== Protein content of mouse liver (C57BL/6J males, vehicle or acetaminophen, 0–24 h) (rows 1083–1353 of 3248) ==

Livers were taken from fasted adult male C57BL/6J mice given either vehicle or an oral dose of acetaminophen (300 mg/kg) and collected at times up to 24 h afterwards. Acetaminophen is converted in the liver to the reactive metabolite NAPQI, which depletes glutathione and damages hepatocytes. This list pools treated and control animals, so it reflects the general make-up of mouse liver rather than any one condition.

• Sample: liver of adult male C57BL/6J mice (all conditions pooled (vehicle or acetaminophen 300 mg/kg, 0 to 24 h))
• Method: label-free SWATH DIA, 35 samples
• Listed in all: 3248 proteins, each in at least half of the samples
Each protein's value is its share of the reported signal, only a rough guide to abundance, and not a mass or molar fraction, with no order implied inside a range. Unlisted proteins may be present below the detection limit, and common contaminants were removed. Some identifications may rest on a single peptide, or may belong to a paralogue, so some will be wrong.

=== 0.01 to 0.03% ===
• A1cf – APOBEC1 complementation factor
• Aars1 – Alanine--tRNA ligase, cytoplasmic
• Abce1 – ATP-binding cassette sub-family E member 1
• Abcg2 – Broad substrate specificity ATP-binding cassette transporter ABCG2
• Acad10 – Acyl-CoA dehydrogenase family member 10
• Acsf3 – Malonate--CoA ligase ACSF3, mitochondrial
• Acsm5 – Acyl-coenzyme A synthetase ACSM5, mitochondrial
• Actn2 – Alpha-actinin-2
• Adhfe1 – Hydroxyacid-oxoacid transhydrogenase, mitochondrial
• Aifm2 – Ferroptosis suppressor protein 1
• Akr1b1 – Aldo-keto reductase family 1 member B1
• Alad – Delta-aminolevulinic acid dehydratase
• Anxa4 – Annexin A4
• Ap1m1 – AP-1 complex subunit mu-1
• Arcn1 – Coatomer subunit delta
• Arid1b – AT-rich interactive domain-containing protein 1B
• Arid2 – AT-rich interactive domain-containing protein 2
• Arl6ip1 – ADP-ribosylation factor-like protein 6-interacting protein 1
• Arl8b – ADP-ribosylation factor-like protein 8B
• Atad3a – ATPase family AAA domain-containing protein 3A
• Atg2a – Autophagy-related protein 2 homolog A
• Atp13a1 – Endoplasmic reticulum transmembrane helix translocase
• Atp6v1a – V-type proton ATPase catalytic subunit A
• Azgp1 – Zinc-alpha-2-glycoprotein
• Bag3 – BAG family molecular chaperone regulator 3
• Brap – BRCA1-associated protein
• Bsg – Basigin
• C8b – Complement component C8 beta chain
• Ca2 – Carbonic anhydrase 2
• Cab39 – Calcium-binding protein 39
• Cacybp – Calcyclin-binding protein
• Calm1/Calm2/Calm3 – Calmodulin-1
• Capza2 – F-actin-capping protein subunit alpha-2
• Casp8 – Caspase-8
• Cbr4 – 3-oxoacyl-[acyl-carrier-protein] reductase
• Cbx3 – Chromobox protein homolog 3
• Cept1 – Choline/ethanolaminephosphotransferase 1
• Ces1c – Carboxylesterase 1C
• Chkb – Choline/ethanolamine kinase
• Ckap4 – Cytoskeleton-associated protein 4
• Clpp – ATP-dependent Clp protease proteolytic subunit, mitochondrial
• Clpx – ATP-dependent clpX-like chaperone, mitochondrial
• Cluh – Clustered mitochondria protein homolog
• Cmtr1 – Cap-specific mRNA (nucleoside-2'-O-)-methyltransferase 1
• Cnot11 – CCR4-NOT transcription complex subunit 11
• Coasy – Bifunctional coenzyme A synthase
• Col1a1 – Collagen alpha-1(I) chain
• Cope – Coatomer subunit epsilon
• Copz1 – Coatomer subunit zeta-1
• Cpn2 – Carboxypeptidase N subunit 2
• Crot – Peroxisomal carnitine O-octanoyltransferase
• Csnk1a1 – Casein kinase I isoform alpha
• Cstf2t – Cleavage stimulation factor subunit 2 tau variant
• Cul4b – Cullin-4B
• Cul5 – Cullin-5
• Cuta – Protein CutA
• Cycs – Cytochrome c, somatic
• Cyp2c54 – Cytochrome P450 2C54
• Cyp39a1 – 24-hydroxycholesterol 7-alpha-hydroxylase
• Cyp8b1 – 7-alpha-hydroxycholest-4-en-3-one 12-alpha-hydroxylase
• Dcakd – Dephospho-CoA kinase domain-containing protein
• Ddc – Aromatic-L-amino-acid decarboxylase
• Dglucy – D-glutamate cyclase, mitochondrial
• Dhrs1 – Dehydrogenase/reductase SDR family member 1
• Dhx38 – RNA helicase
• Dhx9 – ATP-dependent RNA helicase A
• Diaph1 – Protein diaphanous homolog 1
• Dld – Dihydrolipoyl dehydrogenase, mitochondrial
• Dlgap4 – Disks large-associated protein 4
• Dnaja2 – DnaJ homolog subfamily A member 2
• Dnajc13 – DnaJ heat shock protein family (Hsp40) member C13
• Dnm1l – Dynamin-1-like protein
• Dpp9 – Dipeptidyl peptidase 9
• Dysf – Dysferlin
• Ebp – 3-beta-hydroxysteroid-Delta(8),Delta(7)-isomerase
• Egfr – Epidermal growth factor receptor
• Eif2b1 – Translation initiation factor eIF2B subunit alpha
• Eif3a – Eukaryotic translation initiation factor 3 subunit A
• Eif3e – Eukaryotic translation initiation factor 3 subunit E
• Eif3g – Eukaryotic translation initiation factor 3 subunit G
• Elac2 – Zinc phosphodiesterase ELAC protein 2
• Emc1 – ER membrane protein complex subunit 1
• Endog – Endonuclease G, mitochondrial
• Enpep – Glutamyl aminopeptidase
• Enpp3 – Ectonucleotide pyrophosphatase/phosphodiesterase family member 3
• Entpd5 – Ectonucleoside triphosphate diphosphohydrolase 5
• Epm2aip1 – EPM2A-interacting protein 1
• Erap1 – Endoplasmic reticulum aminopeptidase 1
• Etnppl – Ethanolamine-phosphate phospho-lyase
• Exoc1 – Exocyst complex component 1
• Fabp7 – Fatty acid-binding protein, brain
• Fam136a – Protein FAM136A
• Farsb – Phenylalanine--tRNA ligase beta subunit
• Fcgrt – IgG receptor FcRn large subunit p51
• Fkbp3 – Peptidyl-prolyl cis-trans isomerase FKBP3
• Fkbp4 – Peptidyl-prolyl cis-trans isomerase FKBP4
• Flna – Filamin-A
• Fpr1 – fMet-Leu-Phe receptor
• Gart – Trifunctional purine biosynthetic protein adenosine-3
• Gbf1 – Golgi-specific brefeldin A-resistance guanine nucleotide exchange factor 1
• Gbp9 – Guanylate-binding protein 9
• Gck – Hexokinase-4
• Gclc – Glutamate--cysteine ligase catalytic subunit
• Gclm – Glutamate--cysteine ligase regulatory subunit
• Golga2 – Golgin subfamily A member 2
• Gsn – Gelsolin
• Hao1 – 2-Hydroxyacid oxidase 1
• Hars1 – Histidine--tRNA ligase, cytoplasmic
• Hectd3 – E3 ubiquitin-protein ligase HECTD3
• Hmox1 – Heme oxygenase 1
• Hnrnpab – Heterogeneous nuclear ribonucleoprotein A/B
• Hsd3b3 – 3 beta-hydroxysteroid dehydrogenase/Delta 5-->4-isomerase type 3
• Huwe1 – E3 ubiquitin-protein ligase HUWE1
• Impa1 – Inositol monophosphatase 1
• Irf3 – Interferon regulatory factor 3
• Itga5 – Integrin alpha-5
• Itgb1 – Integrin beta-1
• Itih1 – Inter-alpha-trypsin inhibitor heavy chain H1
• Itpr2 – Inositol 1,4,5-trisphosphate-gated calcium channel ITPR2
• Kif21a – Kinesin-like protein KIF21A
• Kng1 – Kininogen-1
• Krt19 – Keratin, type I cytoskeletal 19
• Larp1 – La-related protein 1
• Lars1 – Leucine--tRNA ligase, cytoplasmic
• Ldhb – L-lactate dehydrogenase B chain
• Lemd2 – LEM domain-containing protein 2
• Lmf1 – Lipase maturation factor 1
• Lmnb1 – Lamin-B1
• Lonp2 – Lon protease homolog 2, peroxisomal
• Lrp1 – Prolow-density lipoprotein receptor-related protein 1
• Magoh/Magohb – Protein mago nashi homolog
• Manf – Mesencephalic astrocyte-derived neurotrophic factor
• Mb – Myoglobin
• Mcee – Methylmalonyl-CoA epimerase, mitochondrial
• Mgat1 – Alpha-1,3-mannosyl-glycoprotein 2-beta-N-acetylglucosaminyltransferase
• Mia2 – Melanoma inhibitory activity protein 2
• Mia3 – Transport and Golgi organization protein 1 homolog
• Mpst – 3-mercaptopyruvate sulfurtransferase
• Mrpl1 – Large ribosomal subunit protein uL1m
• Mrpl12 – Large ribosomal subunit protein bL12m
• Mrpl23 – Large ribosomal subunit protein uL23m
• Mrps18b – Small ribosomal subunit protein mS40
• Mrps31 – Small ribosomal subunit protein mS31
• Mrrf – Ribosome-recycling factor, mitochondrial
• Msr1 – Macrophage scavenger receptor types I and II
• Mtnd5 – NADH-ubiquinone oxidoreductase chain 5
• Myl11 – Myosin regulatory light chain 11
• Myo1e – Unconventional myosin-Ie
• Myo6 – Unconventional myosin-VI
• Naxd – ATP-dependent (S)-NAD(P)H-hydrate dehydratase
• Naxe – NAD(P)H-hydrate epimerase
• Nckap1 – Nck-associated protein 1
• Ndufab1 – Acyl carrier protein, mitochondrial
• Ndufs3 – NADH dehydrogenase [ubiquinone] iron-sulfur protein 3, mitochondrial
• Ndufs6 – NADH dehydrogenase [ubiquinone] iron-sulfur protein 6, mitochondrial
• Nedd8 – Ubiquitin-like protein NEDD8
• Nhlrc2 – NHL repeat-containing protein 2
• Nhsl3 – NHS-like protein 3
• Nit1 – Deaminated glutathione amidase
• Nme1 – Nucleoside diphosphate kinase A
• Nono – Non-POU domain-containing octamer-binding protein
• Npepps – Puromycin-sensitive aminopeptidase
• Nsf – Vesicle-fusing ATPase
• Nucb2 – Nucleobindin-2
• Nup205 – Nucleoporin 205
• Nxf1 – Nuclear RNA export factor 1
• Ociad2 – OCIA domain-containing protein 2
• Ogt – UDP-N-acetylglucosamine--peptide N-acetylglucosaminyltransferase 110 kDa subunit
• Parp9 – Protein mono-ADP-ribosyltransferase PARP9
• Pbld1 – Phenazine biosynthesis-like domain-containing protein 1
• Pcbp1 – Poly(rC)-binding protein 1
• Pcyt2 – Ethanolamine-phosphate cytidylyltransferase
• Pde3b – cGMP-inhibited 3',5'-cyclic phosphodiesterase 3B
• Pepd – Xaa-Pro dipeptidase
• Pex11b – Peroxisomal membrane protein 11B
• Pfkfb1 – 6-phosphofructo-2-kinase/fructose-2,6-bisphosphatase 1
• Pgd – 6-phosphogluconate dehydrogenase, decarboxylating
• Pigt – GPI-anchor transamidase component PIGT
• Pkn1 – Serine/threonine-protein kinase N1
• Pnkp – Bifunctional polynucleotide phosphatase/kinase
• Pom121 – Nuclear envelope pore membrane protein POM 121
• Ppp1cb – Serine/threonine-protein phosphatase PP1-beta catalytic subunit
• Ppp2r1a – Serine/threonine-protein phosphatase 2A 65 kDa regulatory subunit A alpha isoform
• Ppp2r5a – Serine/threonine-protein phosphatase 2A 56 kDa regulatory subunit alpha isoform
• Prep – Prolyl endopeptidase
• Prkaa2 – 5'-AMP-activated protein kinase catalytic subunit alpha-2
• Prkcsh – Glucosidase 2 subunit beta
• Prodh2 – Hydroxyproline dehydrogenase
• Prp4k – Serine/threonine-protein kinase PRP4 homolog
• Psma1 – Proteasome subunit alpha type-1
• Psma2 – Proteasome subunit alpha type-2
• Psma3 – Proteasome subunit alpha type-3
• Psma4 – Proteasome subunit alpha type-4
• Psmb4 – Proteasome subunit beta type-4
• Psmc1 – 26S proteasome regulatory subunit 4
• Psmc2 – 26S proteasome regulatory subunit 7
• Psmd1 – 26S proteasome non-ATPase regulatory subunit 1
• Psmd2 – 26S proteasome non-ATPase regulatory subunit 2
• Ptgr3 – Prostaglandin reductase-3
• Puf60 – Poly(U)-binding-splicing factor PUF60
• Q91Z58 – Uncharacterized protein C6orf132 homolog
• Rab11b – Ras-related protein Rab-11B
• Rab22a – Ras-related protein Rab-22A
• Rars1 – Arginine--tRNA ligase, cytoplasmic
• Rmdn2 – Regulator of microtubule dynamics protein 2
• Rnh1 – Ribonuclease inhibitor
• Rpl13a – Large ribosomal subunit protein uL13
• Rpl8 – Large ribosomal subunit protein uL2
• Rps2 – Small ribosomal subunit protein uS5
• Rrp7a – Ribosomal RNA-processing protein 7 homolog A
• Sars1 – Serine--tRNA ligase, cytoplasmic
• Sars2 – Serine--tRNA ligase, mitochondrial
• Scyl1 – N-terminal kinase-like protein
• Scyl2 – SCY1-like protein 2
• Sdsl – Serine dehydratase-like
• Sec13 – Protein SEC13 homolog
• Sec22b – Vesicle-trafficking protein SEC22b
• Sec31a – Protein transport protein Sec31A
• Selenop – Selenoprotein P
• Septin7 – Septin-7
• Serbp1 – SERPINE1 mRNA-binding protein 1
• Serpina1a/Serpina1c – Alpha-1-antitrypsin 1-1
• Set – Protein SET
• Sf1 – Splicing factor 1
• Sf3b1 – Splicing factor 3B subunit 1
• Sf3b3 – Splicing factor 3B subunit 3
• Skic3 – Superkiller complex protein 3
• Slc25a42 – Mitochondrial coenzyme A transporter SLC25A42
• Slc26a1 – Sulfate anion transporter 1
• Slco1a1 – Solute carrier organic anion transporter family member 1A1
• Slco1b2 – Solute carrier organic anion transporter family member 1B2
• Snrnp70 – U1 small nuclear ribonucleoprotein 70 kDa
• Spcs3 – Signal peptidase complex subunit 3
• Spryd4 – SPRY domain-containing protein 4
• Sqor – Sulfide:quinone oxidoreductase, mitochondrial
• Steap4 – Metalloreductase STEAP4
• Stx12 – Syntaxin-12
• Syvn1 – E3 ubiquitin-protein ligase synoviolin
• Taldo1 – Transaldolase
• Tbk1 – Serine/threonine-protein kinase TBK1
• Tdo2 – Tryptophan 2,3-dioxygenase
• Tfr2 – Transferrin receptor protein 2
• Tgfbi – Transforming growth factor-beta-induced protein ig-h3
• Thnsl2 – Threonine synthase-like 2
• Tmx1 – Thioredoxin-related transmembrane protein 1
• Tnxb – Tenascin XB
• Tomm70 – Mitochondrial import receptor subunit TOM70
• Top1 – DNA topoisomerase 1
• Top2b – DNA topoisomerase 2-beta
• Tpm3-rs7 – Tropomyosin 3, related sequence 7
• Tpmt – Thiopurine S-methyltransferase
• Tpp1 – Tripeptidyl-peptidase 1
• Trappc1 – Trafficking protein particle complex subunit 1
• Trappc12 – Trafficking protein particle complex subunit 12
• Trappc8 – Trafficking protein particle complex 8
• Trappc9 – Trafficking protein particle complex subunit 9
• Trim28 – Transcription intermediary factor 1-beta
• Triobp – TRIO and F-actin-binding protein
• Txndc12 – Thioredoxin domain-containing protein 12
• Txndc5 – Thioredoxin domain-containing protein 5
• Tysnd1 – Peroxisomal leader peptide-processing protease
• U2af2 – Splicing factor U2AF 65 kDa subunit
• Ube4b – Ubiquitin conjugation factor E4 B
• Urod – Uroporphyrinogen decarboxylase
• Vnn1 – Pantetheinase
• Vps37a – Vacuolar protein sorting-associated protein 37A
• Vps4a – Vacuolar protein sorting-associated protein 4A
• Wdr82 – WD repeat-containing protein 82
• Wnk1 – Serine/threonine-protein kinase WNK1
• Xrcc6 – X-ray repair cross-complementing protein 6
• Ybx3 – Y-box-binding protein 3